Transmembrane protein 88 (TMEM88) in Homo sapiens

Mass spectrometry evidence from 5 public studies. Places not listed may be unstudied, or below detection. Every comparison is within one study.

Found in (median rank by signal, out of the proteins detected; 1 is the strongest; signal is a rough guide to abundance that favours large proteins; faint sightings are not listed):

* heart	no. 2600 of 4400 (1 study)
* interventricular septum	no. 2900 of 5400 (1 study)
* thoracic aorta	no. 4500 of 6800 (1 study)

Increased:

* day 7 of differentiation vs day 0 iPSCs, in human Ff-I01 iPSCs differentiated into hepatocyte-like cells in 2D culture: 4-fold (n=3)
* day 9 of differentiation vs day 0 iPSCs, in human Ff-I01 iPSCs differentiated into hepatocyte-like cells in 2D culture: 4.5-fold (n=3)
* day 11 of differentiation vs day 0 iPSCs, in human Ff-I01 iPSCs differentiated into hepatocyte-like cells in 2D culture: 10-fold (n=3)
* day 13 of differentiation vs day 0 iPSCs, in human Ff-I01 iPSCs differentiated into hepatocyte-like cells in 2D culture: 14-fold (n=3); this study has 2 more such comparisons

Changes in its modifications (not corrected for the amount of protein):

* S145 phosphorylation (Q6PEY1): 4 days vs 0 min of differentiation, in human pluripotent stem cells differentiating into cerebral organoids: 1.7-fold higher (n=4)
* S145 phosphorylation (Q6PEY1): 8 days vs 0 min of differentiation, in human pluripotent stem cells differentiating into cerebral organoids: 2.5-fold higher (n=4)